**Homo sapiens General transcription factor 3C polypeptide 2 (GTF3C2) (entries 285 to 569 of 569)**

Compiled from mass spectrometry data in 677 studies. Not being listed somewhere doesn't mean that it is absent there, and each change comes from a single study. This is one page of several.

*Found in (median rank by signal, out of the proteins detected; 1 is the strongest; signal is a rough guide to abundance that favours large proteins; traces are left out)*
- H9 embryonic stem cells	no. 2900 of 4600 (1 study)
- CD34+ hematopoietic stem/progenitor cells	no. 3600 of 7000 (1 study)
- EA.hy926 cells	no. 3800 of 7900 (2 studies, 3500 to 4100)
- fibroblasts	no. 3700 of 7300 (3 studies, 2800 to 4200)
- HT-1080 cells	no. 4000 of 8500 (2 studies, 3000 to 4900)
- choroid plexus organoids	no. 3400 of 6300 (1 study)
- colorectal cancer organoids	no. 3400 of 6300 (2 studies, 3000 to 3900)
- cortical organoids	no. 3400 of 6100 (1 study)
- HLE-B3 cells	no. 2900 of 4600 (1 study)
- ARPE-19 cells	no. 3900 of 8300 (1 study)
- NIH:OVCAR-3 cells	no. 3000 of 4900 (1 study)
- Ewing sarcoma cells	no. 3700 of 7300 (1 study)
- Hs 578T cells	no. 3300 of 5600 (2 studies, 3200 to 3300)
- KURAMOCHI cells	no. 3100 of 5100 (1 study)
- HPAC cells	no. 3400 of 6100 (1 study)
- CD4+CCR6+ T cells	no. 3100 of 5000 (1 study)
- leukemic stem/progenitor cells	no. 3800 of 7800 (1 study)
- ME-1 cells	no. 3300 of 5800 (1 study)
- MOLT-4 cells	no. 3300 of 5600 (2 studies, 2600 to 3900)
- SKOV3-IP1 cells	no. 3500 of 6300 (1 study)
- HEK293 Flp-In cells	no. 4000 of 8400 (1 study)
- LPS141 cells	no. 3600 of 6600 (1 study)
- osteoblasts	no. 3700 of 7100 (1 study)
- H1299 cells	no. 3800 of 7500 (2 studies, 3800 to 3900)
- peripheral blood mononuclear cells	no. 3400 of 5900 (2 studies, 2200 to 4500)
- LGG275 astrocytoma cells	no. 3200 of 5300 (1 study)
- HUVEC	no. 3800 of 7500 (4 studies, 3500 to 4500)
- heart left ventricle	no. 3700 of 6800 (2 studies, 2100 to 5200)
- AsPC-1 cells	no. 3700 of 6700 (1 study)
- pancreatic islets	no. 3100 of 4700 (1 study)
- DU145 cells	no. 3500 of 6200 (2 studies, 3400 to 3700)
- induced hepatocytes	no. 3500 of 5900 (1 study)
- AMO-1 cells	no. 3300 of 5300 (1 study)
- PANC-1 cells	no. 3900 of 7200 (4 studies, 3700 to 4000)
- kidney tubular epithelial cells	no. 4400 of 9200 (1 study)
- iPSC-derived astrocytes	no. 3800 of 6900 (3 studies, 3300 to 4400)
- prostate cancer organoids	no. 3800 of 7100 (1 study)
- granulosa cells	no. 3500 of 5700 (1 study)
- bone marrow plasma cells	no. 3500 of 5900 (1 study)
- naive T cells	no. 3400 of 5400 (1 study)
- Ramos cells	no. 3800 of 6700 (2 studies)
- CD4+ CAR-T cells	no. 3300 of 5100 (1 study)
- esophagus	no. 3600 of 5900 (2 studies, 3500 to 3700)
- umbilical vein endothelial cells	no. 3800 of 6500 (1 study)
- memory T cells	no. 3500 of 5500 (1 study)
- BT-549 cells	no. 4000 of 7200 (2 studies, 3300 to 4700)
- MV4-11 cells	no. 3900 of 7000 (4 studies, 3200 to 4500)
- enteroids	no. 3700 of 6300 (1 study)
- HFFF-TERT fibroblasts	no. 3900 of 6900 (2 studies, 3800 to 4000)
- Flp-In 293 cells	no. 4100 of 7700 (1 study)
- cultured breast cell line	no. 3900 of 6900 (1 study)
- embryoid bodies	no. 4000 of 7200 (1 study)
- NCI-H2030 cells	no. 3500 of 5600 (2 studies, 3500 to 3600)
- placenta barrier model	no. 4000 of 7200 (1 study)
- iPSC-derived myoblasts	no. 3600 of 5700 (1 study)
- lung tumor	no. 3900 of 6800 (2 studies, 3800 to 4000)
- hepatocytes	no. 3400 of 5100 (1 study)
- differentiated neural progenitor cells	no. 3600 of 5900 (1 study)
- MDA-MB-231 cells	no. 3900 of 6600 (11 studies, middle half 2400 to 4700)
- THP-1 macrophages (Homo sapiens with Vaccinia virus)	no. 4000 of 7200 (1 study)
- LX-2 cells	no. 4100 of 7300 (2 studies, 3200 to 5000)
- colon	no. 3600 of 5600 (2 studies, 2500 to 4700)
- ES-2 cells	no. 3300 of 4800 (1 study)
- HFFF-TERT fibroblasts (Homo sapiens with Vaccinia virus)	no. 4000 of 6900 (2 studies, 3900 to 4000)
- lentoid bodies	no. 4500 of 8700 (1 study)
- tumor	no. 3800 of 6200 (1 study)
- iPSC-derived microglia	no. 3900 of 6700 (2 studies, 3700 to 4100)
- THP-1 macrophages	no. 3600 of 5500 (5 studies, 3000 to 4000)
- kidney tubulointerstitium	no. 4000 of 6800 (1 study)
- hepatic stellate cells	no. 3900 of 6400 (1 study)
- astrocytes (Homo sapiens with Human immunodeficiency virus 1 with Severe acute respiratory syndrome coronavirus 2)	no. 3600 of 5600 (1 study)
- astrocytes	no. 3600 of 5600 (1 study)
- UT-7 cells	no. 3700 of 5900 (1 study)
- transplanted colon organoids	no. 4000 of 6700 (1 study)
- HPAF-II cells	no. 3400 of 4900 (1 study)
- lung adenocarcinoma cells	no. 4100 of 7100 (2 studies, 2900 to 5300)
- AC16 cells	no. 3900 of 6500 (2 studies, 3800 to 4000)
- adrenal gland	no. 4100 of 6900 (2 studies, 3600 to 4500)
- metastatic pancreatic ductal adenocarcinoma tumor	no. 4100 of 7000 (1 study)
- blood neutrophils	no. 3500 of 5000 (1 study)
- fibroblasts (Homo sapiens with Murine respirovirus)	no. 4200 of 7300 (1 study)
- ovarian clear cell carcinoma cells	no. 3900 of 6100 (1 study)
- skin fibroblasts	no. 4000 of 6500 (2 studies, 1800 to 6200)
- neurons	no. 3800 of 5800 (1 study)
- brain endothelial cells	no. 4600 of 8500 (1 study)
- pelvis	no. 3700 of 5400 (1 study)
- iPSC-derived dopaminergic neurons	no. 4700 of 8800 (1 study)
- double-positive cells	no. 3800 of 5800 (1 study)
- astrocytes (Homo sapiens with Severe acute respiratory syndrome coronavirus 2)	no. 3700 of 5600 (1 study)
- colon cancer cells	no. 3900 of 6100 (1 study)
- hTERT RPE-1 cells	no. 4400 of 7800 (2 studies, 4300 to 4600)
- glioblastoma cells	no. 4300 of 7200 (3 studies, 2700 to 4800)
- HMy2.C1R cells	no. 4400 of 7700 (1 study)
- kidney endothelial cells	no. 4700 of 8500 (1 study)
- exocrine pancreas parenchyma	no. 3900 of 5900 (1 study)
- 1BR3-hTERT cells	no. 4400 of 7400 (1 study)
- proximal tubular epithelial cells	no. 4100 of 6400 (1 study)
- iPSC-derived endothelial cells	no. 4200 of 6700 (1 study)
- DKFZ-BT66 cells	no. 3800 of 5700 (1 study)
- GAMG cells	no. 4300 of 7000 (2 studies, 4200 to 4400)
- lung endothelial cells	no. 4700 of 8500 (1 study)
- MD55A3 cells	no. 4500 of 7700 (1 study)
- iPSC-derived astrocytes (Homo sapiens with JC polyomavirus)	no. 4500 of 7600 (1 study)
- cancer-associated fibroblasts	no. 4300 of 6700 (2 studies, 4200 to 4300)
- jejunal enteroids	no. 4300 of 6700 (1 study)
- SW1990 cells	no. 4400 of 7000 (1 study)
- U-87 MG cells	no. 4700 of 7900 (2 studies, 4400 to 4900)
- RCC4 cells	no. 4200 of 6300 (1 study)
- HFFF-TERT fibroblasts (Homo sapiens with Human betaherpesvirus 5)	no. 4200 of 6200 (1 study)
- HFFF2 cells (Homo sapiens with Human betaherpesvirus 5)	no. 4400 of 6800 (1 study)
- aortic endothelial cells	no. 5000 of 8600 (1 study)
- pancreatic neuroendocrine neoplasm	no. 4500 of 7000 (1 study)
- liver metastasis	no. 4600 of 7000 (1 study)
- patient-derived tumoroids	no. 4400 of 6600 (1 study)
- endothelial colony forming cells	no. 5000 of 8300 (1 study)
- BJ-5ta cells	no. 4400 of 6400 (1 study)
- liver endothelial cells	no. 5000 of 8400 (1 study)
- pericytes	no. 4500 of 6500 (1 study)
- articular chondrocytes	no. 4800 of 7200 (1 study)
- MFM223 and MDA-MB-231 cells	no. 4700 of 6900 (1 study)
- LM2 cells	no. 4900 of 7400 (1 study)
- pancreatic tumor	no. 5300 of 8200 (2 studies, 4800 to 5700)
- cardiac endothelial cells	no. 5400 of 8400 (1 study)
- blood outgrowth endothelial cells	no. 5500 of 8300 (1 study)
- head and neck squamous cell carcinoma tumor	no. 6000 of 9200 (1 study)

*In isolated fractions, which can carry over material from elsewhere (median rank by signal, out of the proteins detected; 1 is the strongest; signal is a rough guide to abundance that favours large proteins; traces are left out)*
- Huh7 cells, nucleus	no. 560 of 4200 (1 study)
- HEK293F cells, nucleus	no. 680 of 5100 (1 study)
- HEK293 cells, chromatin	no. 660 of 4500 (1 study)
- HEK293 cells, polysome fractions 9-10	no. 610 of 2900 (1 study)
- HCT116 cells, nucleus	no. 600 of 2300 (1 study)
- HEK293 cells, nucleoplasm	no. 940 of 4000 (1 study)
- U2OS cells, nucleus	no. 830 of 3100 (1 study)
- naive pluripotent stem cells, chromatin	no. 1200 of 5600 (1 study)
- engineered vascular tissue, ECM-enriched extract (guanidine)	no. 2300 of 7800 (1 study)

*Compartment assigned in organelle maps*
- nucleus	NCI-H1568 cells, NCI-H1975 cells, NCI-H2009 cells, NCI-H727 cells, U2OS cells, HEK293 cells
- high-density nucleosol, including ribosome	HCC827 cells, MCF7 cells, NCI-H322 cells, U251 cells

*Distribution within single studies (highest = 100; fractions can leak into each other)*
- HCC1569 cells 100, MCF7 cells 84, SK-BR-3 cells 77, HCC1187 cells 75, down to BT-549 cells 56
- HCC2157 cells 100, HCC1599 cells 91, SUM185PE cells 80, MDA-MB-453 cells 77, down to HCC1937 cells 46
- NB4 cells 100, SKM-1 cells 91, PLB-985 cells 90, ML-2 cells 90, down to UT-7 cells 37
- induced pluripotent stem cells 100, iPSC-derived endothelial cells 19, HUVEC 19
- HEK293T cells 100, HCT116 cells 90, U2OS cells 83, RPE1 cells 55
- HuH-6 cells 100, HepG2 cells 83, PLC/PRF/5 cells 64, HuH-1 cells 60, down to SNU-387 cells 30
- MIA PaCa-2 cells 100, HPAC cells 53, AsPC-1 cells 49, PANC-1 cells 39, down to Panc 10.05 cells 21
- Huh-6 cells 100, HepG2 cells 83, PLC/PRF/5 cells 64, HuH-1 cells 61, down to SNU-387 cells 30
- GIN8 cells 100, GIN28 cells 56, GIN31 cells 53, astrocytes 44

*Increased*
- colon tumour vs non-tumour mucosa — extracellular vesicles isolated from the interstitium of human colon tissue — 5.1× (n=10)
- colorectal cancer tumor vs adjacent normal tissue — colon tissue from colorectal cancer patients — 1.5× (n=45)
- invasive carcinoma vs FOXJ1-negative epithelium — laser-microdissected epithelial cells from human fallopian tube lesions and high-grade serous carcinoma — 1.5× (n=6)
- heat shock vs control — crude chromatin fraction of human HEK293 cells — 2.9× (n=3)
- heat shock followed by recovery vs control — crude chromatin fraction of human HEK293 cells — 2.1× (n=3)
- iPSC 201B7 vs parental dermal fibroblasts — human induced pluripotent stem cells 201B7 vs human dermal fibroblasts HDF1388 in culture — 6.8× (n=3)

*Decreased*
- hESC-macrophage engraftment vs no macrophages, day 3 — engineered cardiac microtissues from human embryonic stem cell-derived cardiomyocytes and fibroblasts — 1.7× (n=7)
- day 43 vs day 0 of differentiation — human cerebral organoids derived from stem cells — 1.3× (n=4)
- day 70 vs day 0 of differentiation — human cerebral organoids derived from stem cells — 1.6× (n=4)
- day 120 vs day 0 of differentiation — human cerebral organoids derived from stem cells — 1.6× (n=4)
- cortical organoids (IDMA medium) vs undifferentiated iPSCs — 10-week cortical organoids differentiated from human induced pluripotent stem cells vs human induced pluripotent stem cells (UCLiOO017-A-1 line) — 2.2× (n=3)
- cortical organoids (BrainPhys medium) vs undifferentiated iPSCs — 10-week cortical organoids differentiated from human induced pluripotent stem cells vs human induced pluripotent stem cells (UCLiOO017-A-1 line) — 2.9× (n=3)
- 5 µM FRB44 vs untreated — patient-derived GNS166 glioma stem cells cultured as adherent neural stem cell cultures — 1.5× (n=4)
- YRDC knockdown vs control knockdown, both in high threonine medium — human GSC456 glioblastoma stem cells — 1.3× (n=4)
- gefitinib-resistant HCC827/GR vs parental HCC827 — human HCC827 lung adenocarcinoma cells — 1.6× (n=3)
- cysteine-free medium vs complete medium (24 h) — human HEK293T cells — 1.8× (n=4)
- MG132 vs DMSO in cysteine-free medium — human HEK293T cells — 1.8× (n=4)
- simvastatin (25 µM, 48 h) vs vehicle control — human HepG2 cells — quantified only in control (n=3, technical repeats)
- MVA infection with cytosine arabinoside (18 h) vs mock-infected — human HFFF-TERT telomerase-immortalised foreskin fibroblasts — 1.4× (n=2)
- replicative senescent vs proliferative — NP-40-insoluble fraction of human IMR90 lung fibroblasts — 1.6× (n=4)
- replicative senescent vs proliferative, both ATP-supplemented — NP-40-insoluble fraction of human IMR90 lung fibroblasts — 1.6× (n=4)
- replicative senescent vs proliferative — total lysate of human IMR90 lung fibroblasts — 1.5× (n=4)
- Inflachromene (5 days) vs untreated — proliferative early-passage human IMR90 lung fibroblasts — 1.9× (n=3)
- DMAG-17 (3 days) vs untreated — proliferative early-passage human IMR90 lung fibroblasts — 2.4× (n=3)
- induced hepatocytes vs iPSCs, both control — induced hepatocytes differentiated from human iPSCs in culture vs human induced pluripotent stem cells — 2.4× (n=5)
- Ngn2-induced neurons (18 days) vs hiPSCs — human hiPSC-derived Ngn2-induced neurons vs human hiPSCs — 7.3× (n=2)
- day 60 vs day 5 of maturation, cTnC D65A mutant — human iPSC-derived cardiomyocytes — 4.9× (n=3)
- iPSC-derived endothelial cells (day 21) vs undifferentiated iPSCs — human iPSC-derived endothelial cells vs human induced pluripotent stem cells — 4.8× (n=3)
- day 17 of differentiation vs day 0 — human induced pluripotent stem cells differentiated into keratinocytes in culture — 1.9× (n=5)
- day 14 of neuronal differentiation vs undifferentiated iPSCs — human KOLF2.1J iPSCs differentiated into neurons in culture — 1.7× (n=5)
- day 21 of neuronal differentiation vs undifferentiated iPSCs — human KOLF2.1J iPSCs differentiated into neurons in culture — 2× (n=5)
- day 28 of neuronal differentiation vs undifferentiated iPSCs — human KOLF2.1J iPSCs differentiated into neurons in culture — 2.2× (n=5)
- day 13 of differentiation vs day 0 iPSCs — human Ff-I01 iPSCs differentiated into hepatocyte-like cells in 2D culture — 1.5× (n=3)
- day 17 of differentiation vs day 0 iPSCs — human Ff-I01 iPSCs differentiated into hepatocyte-like cells in 2D culture — 2.1× (n=2)
- day 21 of differentiation vs day 0 iPSCs — human Ff-I01 iPSCs differentiated into hepatocyte-like cells in 2D culture — 2.7× (n=3)
- chronic BRAF-inhibitor resistant vs parental, both DMSO-treated — human K029A melanoma cells — 1.3× (n=3)
- heat shock (0 h recovery) vs mock shock — NP-40-soluble proteins of human K562 cells — 1.6× (n=3)
- heat shock (1 h recovery) vs mock shock — NP-40-soluble proteins of human K562 cells — 1.6× (n=3)
- heat shock (2 h recovery) vs mock shock — NP-40-soluble proteins of human K562 cells — 1.5× (n=3)
- 10 nM R1881 vs ethanol vehicle — human LNCaP cells grown in charcoal-stripped serum medium — 1.7× (n=3)
- TGF-β1 (10 days) vs untreated — human MCF10A cells — 1.3× (n=2)
- tamoxifen-resistant (TAMR) vs parental, both serum-starved and unstimulated — human MCF7 breast cancer cells — 1.5× (n=3)
- palbociclib (7 days) vs DMSO, in serum-containing medium — human MDA-MB-231 breast cancer cells — 1.4× (n=2)
- palbociclib (7 days) vs DMSO, serum-free medium for the last 24 h — human MDA-MB-231 breast cancer cells — 1.5× (n=3)
- PC3 prostate cancer cells vs benign RWPE-1 cells, both in MEM — human PC3 prostate cancer cells vs human RWPE-1 benign prostate epithelial cells — 1.6× (n=3)
- day 8 vs day 0 of neuronal induction, 2D culture — human ReNcell neural stem cells differentiated into neurons — 1.8× (n=2)
- day 18 vs day 0 of neuronal induction, 2D culture — human ReNcell neural stem cells differentiated into neurons — 2.1× (n=2)
- palbociclib 6 days vs 2 days — human RPE1 cells arrested in G1 with palbociclib — 1.4× (n=3)
- palbociclib alone (enlarged) vs palbociclib plus Torin1 for 6 days — human RPE1 cells arrested in G1 with palbociclib — 1.6× (n=3)
- enlarged cells vs contact-inhibited cells, both in palbociclib for 6 days — human RPE1 cells arrested in G1 with palbociclib — 1.4× (n=3)
- 10 µM TBBPA vs DMSO (8 days) — in vitro differentiated human SGBS adipocytes — 1.6× (n=4)
- retinoic acid (7 days) vs vehicle — human SH-SY5Y neuroblastoma cells — 3.6× (n=3)
- differentiation for 10 days vs undifferentiated, wild type — human SH-SY5Y neuroblastoma cells — 1.6× (n=3)
- VZV infection (48 h) vs uninfected — human SK-N-BE2 neuroblastoma cells — 1.8× (n=12)
- temozolomide for 6 days vs untreated — human U251 glioblastoma cells under continuous temozolomide treatment — 1.7× (n=5)
- Nutlin-3a (24 h) vs DMSO, in parental cells — human U2OS osteosarcoma cells — 1.8× (n=10)
- Nutlin-3a (24 h) vs DMSO, in RFX7 knock-out cells — human U2OS osteosarcoma cells — 2.1× (n=10)
- aging vs control — human WI-38 fibroblast cells — 2.8×

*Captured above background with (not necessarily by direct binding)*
- EZH2 pull-down vs IgG control — anti-EZH2 pull-downs from human DIPG007 diffuse midline glioma cells vs anti-IgG control pull-downs from human DIPG007 diffuse midline glioma cells — quantified only in EZH2 IP (n=3)
- guanidine-extracted ECM-enriched fraction vs tissue lysis buffer soluble fraction — engineered vascular tissues (fibrin-based 3D hydrogels) from primary human aortic smooth muscle cells, deglycosylated — 5× (n=7)
- PIH1D1 BioID vs EGFP BioID, with FBS — streptavidin pull-downs of BioID-labelled proteins from human Flp-In T-REx 293 cells — quantified only in PIH1D1 FBS (n=3)
- ADAR1 p110 wild-type bait vs GFP control bait, interferon treated — tagged-bait pull-downs from human Flp-In T-REx 293 cells — quantified only in p110 WT IFN (n=3)
- ADAR1 p150 wild-type bait vs GFP control bait, interferon treated — tagged-bait pull-downs from human Flp-In T-REx 293 cells — quantified only in p150 WT IFN (n=3)
- anti-FLAG (FLAG-TCF7L1) pull-down vs IgG control — chromatin immunoprecipitates from doxycycline-induced human H9-TCF7L1 embryonic stem cells — 5.9× (n=3)
- SRBD1-HA pull-down vs parental cells without HA tag — anti-HA pull-downs from formaldehyde-crosslinked human HAP1 cells — 2.4× (n=4)
- ZCCHC4-GFP pull-down vs GFP alone — anti-GFP pull-downs from human HEK293 cells expressing ZCCHC4-GFP vs anti-GFP pull-downs from human HEK293 cells expressing GFP — quantified only in ZCCHC4-GFP (n=6)
- wild-type HA-N-MYC pull-down vs control pull-down — anti-HA pull-downs from human HEK293 cells — 2.1× (n=2)
- SH-SZT2 pull-down (starved) vs SH-GFP pull-down — anti-Strep pull-downs from human HEK293 Flp-In T-REx cells inducibly expressing SH-tagged bait — quantified only in SZT2 starved (n=6)
- tLT330-BirA*Flag pull-down vs BirA*Flag alone — streptavidin pull-downs from human HEK293 cells — 3.4× (n=3)
- wild-type GATAD1 pull-down vs non-induced control — anti-FLAG pull-downs from human Flp-In T-REx HEK-293 cells expressing BirA-FLAG-GATAD1 — 7.3× (n=3)
- GATAD1 S102P pull-down vs non-induced control — anti-FLAG pull-downs from human Flp-In T-REx HEK-293 cells expressing BirA-FLAG-GATAD1 — 3.1× (n=3)
- GATAD1 S102D pull-down vs non-induced control — anti-FLAG pull-downs from human Flp-In T-REx HEK-293 cells expressing BirA-FLAG-GATAD1 — 2.6× (n=3)
- GATAD1 S102A pull-down vs non-induced control — anti-FLAG pull-downs from human Flp-In T-REx HEK-293 cells expressing BirA-FLAG-GATAD1 — 7.3× (n=3)
- eGFP-FAN1 pull-down vs parental cells without GFP-FAN1 — GFP-Trap pull-downs from nuclear-enriched extracts of human HEK293 Flp-In T-REx cells — 3.2× (n=4)
- anti-CCT3 IP vs mock IgG IP, nuclear fraction — pull-downs from the nuclear fraction of DSP-crosslinked human HEK293-F cells — quantified only in nucleus CCT3 (n=4)
- BirA*-CoREST1 pull-down vs BirA*-NLS — streptavidin pull-downs from human HEK293T cells transiently expressing BirA* fusion proteins — 2.1× (n=3)
- ZBTB11-GFP pull-down vs GFP alone — anti-GFP chromatin pull-downs from human HEK293T cells with doxycycline-induced GFP-tagged protein — quantified only in ZBTB11-GFP (n=2)
- ZBTB7A-GFP pull-down vs GFP alone — anti-GFP chromatin pull-downs from human HEK293T cells with doxycycline-induced GFP-tagged protein — quantified only in ZBTB7A-GFP (n=2)
- GFP-TRIB3 N-terminal deletion pull-down vs GFP alone — anti-GFP pull-downs from human HEK293T cells transiently expressing GFP-fusion proteins — quantified only in TRIB3 dN (n=3)
- MYB ChIP vs IgG ChIP, both DMSO-treated — ChIP pull-downs of crosslinked chromatin from human Jurkat cells — 3.3× (n=4)
- MYB ChIP vs IgG ChIP, both dTAG-treated — ChIP pull-downs of crosslinked chromatin from human Jurkat cells — 2.9× (n=4)
- C/EBPα p42-BirA vs BirA alone — neutravidin pull-downs of biotinylated proteins from human NB4 cells expressing BirA ligase — 3.8× (n=8)
- C/EBPα p30-BirA vs BirA alone — neutravidin pull-downs of biotinylated proteins from human NB4 cells expressing BirA ligase — 3× (n=4)
- HA-NPHP4 wild-type pull-down vs HA-GFP alone — anti-HA pull-downs from human SK-N-BE2 neuroblastoma cells expressing HA-tagged proteins — 3.2× (n=4)
- HA-NPHP4 S862N pull-down vs HA-GFP alone — anti-HA pull-downs from human SK-N-BE2 neuroblastoma cells expressing HA-tagged proteins — 2.9× (n=4)
- TurboID-TAp53β pull-down vs TurboID alone — streptavidin pull-downs from human U2OS Flp-In T-REx cells expressing TurboID fusions, induced with tetracycline for 24 h — 3.4× (n=3)
- ARID1A antibody pull-down vs IgG control — anti-ARID1A co-immunoprecipitations from human UROtsa urothelial cells — 5.5× (n=3)
- SUMO2/3 pull-down vs IgG control pull-down, vehicle-treated — RIME chromatin pull-downs from human VCaP cells — quantified only in SUMO DMSO vehicle (n=3)

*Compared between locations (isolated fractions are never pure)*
- blood outgrowth endothelial cells vs umbilical vein endothelial cells, both untreated — Homo sapiens — 1.7× lower (n=3)
- cancer-associated fibroblasts vs cancer cell lines — Homo sapiens — 2.3× lower (n=3)
- nucleus vs cytosol, resting cells — Homo sapiens CD4+ T cells — 3.4× higher (n=3)
- nucleus vs cytoplasm in mock-infected cells — Homo sapiens cultured cells — 27× higher (n=4)
- foreskin fibroblasts vs H9 embryonic stem cells — Homo sapiens — 1.4× lower (n=3)
- foreskin fibroblasts vs HS980 embryonic stem cells — Homo sapiens — 1.4× lower (n=3)
- nuclear vs cytoplasmic fraction, mock-infected — Homo sapiens foreskin fibroblasts — 3.8× higher (n=3)
- nuclear fraction vs cytoplasmic fraction — Homo sapiens HEK293F cells — 11× higher (n=4)
- microsomes vs cell lysate — human HEK293T cells expressing cleavable epitope-tagged SEC61b — 1.5× higher (n=3)
- HepG2 cells vs PH5CH hepatocytes — Homo sapiens — 1.7× higher (n=3)
- HUVECs vs iPSCs — Homo sapiens — 4.6× lower (n=3)
- neurites vs somata, wild-type ZNF804A — Homo sapiens iPSC-derived cortical neurons — 2.1× lower (n=5)
- CD44-negative GLAST-negative oligodendrocyte-like cells vs CD44-positive GLAST-positive astrocyte-like cells — sorted cells of the IDH1-mutant astrocytoma-derived line LGG275 after growth factor withdrawal — 1.5× higher (n=3)
- nucleus vs whole cell input — human neural stem cells — 1.8× higher (n=4)
- nucleus vs cytosol — human neural stem cells — 2× higher (n=4)

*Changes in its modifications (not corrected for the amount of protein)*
- S132 phosphorylation (Q8WUA4): HBSS starvation (1 h) vs fed DMEM — human A549 cells — 1.8× lower (n=6)
- S132 phosphorylation (Q8WUA4): 8 days vs 0 min of differentiation — human pluripotent stem cells differentiating into cerebral organoids — 1.7× lower (n=4)
- S132 phosphorylation (Q8WUA4): 10 µM ALGERNON (72 h) vs untreated — human U251 glioblastoma cells — 3× higher (n=4)
- S165 phosphorylation (Q8WUA4): 30 min anti-IgM stimulation vs unstimulated, both with DMSO solvent — human BL-2 Burkitt lymphoma cells — 1.8× lower (n=2)
- S165 phosphorylation (Q8WUA4): vvDD-IL2 vaccinia virus infection vs mock — human PANC-1 pancreatic carcinoma cells — 1.3× higher (n=4)
- S165 and/or S167 phosphorylation (Q8WUA4): brigatinib (2.5 µM, 24 h) vs untreated — human OVCAR-8 ovarian cancer cells — 1.6× higher (n=3)
- S167 phosphorylation (Q8WUA4): 30 min anti-IgM stimulation vs unstimulated, both with DMSO solvent — human BL-2 Burkitt lymphoma cells — 1.6× lower (n=2)
- S167 phosphorylation (Q8WUA4): 10% serum (10 min) vs untreated — human DLD-1 cells — 3.5× lower (n=4)
- S167 phosphorylation (Q8WUA4): Salmonella infection (30 min) vs uninfected — human HCT116 cells — 1.7× lower (n=3)
- S167 phosphorylation (Q8WUA4): 10% serum (10 min) vs untreated — human HepG2 cells — 8.5× lower (n=4)
- S167 phosphorylation (Q8WUA4): monkeypox virus infection (12 h) vs mock — human foreskin fibroblast HFF-1 cells — 1.6× lower (n=5)
- S167 phosphorylation (Q8WUA4): monkeypox virus infection (24 h) vs mock — human foreskin fibroblast HFF-1 cells — 2.2× lower (n=5)
- S167 phosphorylation (Q8WUA4): DYRK1B-SFB overexpression (doxycycline, 36 h) vs DYRK1B control line — human RPE1 epithelial cells — 2.3× lower (n=2)
- S167 phosphorylation (Q8WUA4): kinase-dead DYRK1A(K188R)-SFB vs wild-type DYRK1A-SFB overexpression — human RPE-1 retinal pigment epithelial cells — 2.8× higher (n=4)
- S167 phosphorylation (Q8WUA4): SCF (30 min) vs untreated — human skin-derived mast cells cultured from skin — 2.4× lower (n=3)
- S167 phosphorylation (Q8WUA4): SCF (30 min) vs untreated — human skin-derived mast cells cultured from foreskin tissue — 2.4× lower (n=3)
- S167 phosphorylation (Q8WUA4): DYRK1A knockdown (doxycycline 72 h) vs same cells without doxycycline — human U251 glioblastoma cells carrying doxycycline-inducible shRNA — 1.5× higher (n=4)
- S220 phosphorylation (Q8WUA4): bFGF (50 ng/ml, 5 min) vs PBS, both with Prostetin pretreatment — human D425 medulloblastoma cells — 1.4× higher (n=3)
- S220 phosphorylation (Q8WUA4): MRTX1257 (24 h) vs DMSO — human NCI-H358 lung cancer cells — 1.6× lower (n=4)
- S220 phosphorylation (Q8WUA4): MRTX1257 (24 h) vs DMSO — human MIA PaCa-2 pancreatic cancer cells — 1.5× lower (n=4)
- S220 phosphorylation (Q8WUA4): cisplatin for 24 h vs untreated, V5-CT45 cells — human OVCAR5 ovarian cancer cells — 3.7× lower (n=4)
- S220 phosphorylation (Q8WUA4): okadaic acid vs untreated — human retinal pigment epithelial cells — 1.4× lower (n=3)
- S220 phosphorylation (Q8WUA4): DYRK1A(WT)-SFB overexpression vs parental — human RPE-1 retinal pigment epithelial cells — 1.3× lower (n=4)
- S220 phosphorylation (Q8WUA4): 4 days vs 0 min of differentiation — human pluripotent stem cells differentiating into cerebral organoids — 1.5× lower (n=4)
- S282 phosphorylation (Q8WUA4): vvDD-IL2 vaccinia virus infection vs mock — human PANC-1 pancreatic carcinoma cells — 1.5× higher (n=4)
- S282 phosphorylation (Q8WUA4): USP7 inhibitor (2 h) vs untreated — human retinal pigment epithelial cells — 1.5× higher (n=3)
- S282 phosphorylation (Q8WUA4): USP7 inhibitor (4 h) vs untreated — human retinal pigment epithelial cells — 1.8× higher (n=2)
- S597 phosphorylation (Q8WUA4): Salmonella infection (30 min) vs uninfected — human HCT116 cells — 1.6× higher (n=3)
- S597 phosphorylation (Q8WUA4): Salmonella infection (2 h) vs uninfected — human HCT116 cells — 1.7× higher (n=3)
- S893 phosphorylation (Q8WUA4): vincristine vs untreated — human BE(2)-C MYCN-amplified neuroblastoma cells — 2.1× lower (n=3)
- S893 phosphorylation (Q8WUA4): 10% serum (10 min) vs untreated — human BT-474 cells — 4.8× higher (n=4)
- S893 phosphorylation (Q8WUA4): cisplatin for 24 h vs untreated, V5-CT45 cells — human OVCAR5 ovarian cancer cells — 2.4× lower (n=4)
- S893 phosphorylation (Q8WUA4): DYRK1B-SFB overexpression (doxycycline, 36 h) vs DYRK1B control line — human RPE1 epithelial cells — 1.4× lower (n=2)
- S901 phosphorylation (Q8WUA4): MRTX1257 (72 h) vs DMSO — human NCI-H358 lung cancer cells — 1.5× higher (n=4)
- S901 phosphorylation (Q8WUA4): pancreatic tumor vs non-tumor tissue — human pancreatic tissue — 4.6× higher (n=15)
- S901 phosphorylation (Q8WUA4): 8 days vs 0 min of differentiation — human pluripotent stem cells differentiating into cerebral organoids — 1.3× lower (n=4)
- T486 phosphorylation (Q8WUA4): 30 min anti-IgM stimulation vs unstimulated, both with DMSO solvent — human BL-2 Burkitt lymphoma cells — 1.7× lower (n=2)